**Caenorhabditis elegans mtp-18 Mitochondrial fission process protein 1 [Q8T3C8]**

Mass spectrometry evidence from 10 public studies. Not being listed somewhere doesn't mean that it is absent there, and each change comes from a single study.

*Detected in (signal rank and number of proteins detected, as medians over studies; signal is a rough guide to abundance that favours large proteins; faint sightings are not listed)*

- L4 larva | rank 2800 of 6000 (1 study)
- whole organism | rank 3100 of 5100 (2 studies, 2900 to 3200)
- whole body | rank 3200 of 5100 (4 studies, 2400 to 3200)
- young adult | rank 3400 of 4900 (1 study)
- whole animal | rank 3900 of 6000 (1 study)

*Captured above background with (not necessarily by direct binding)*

- ENDU-2::EGFP pull-down vs control pull-down — anti-GFP immunoprecipitates from Caenorhabditis elegans animals — quantified only in ENDU-2 IP (n=2)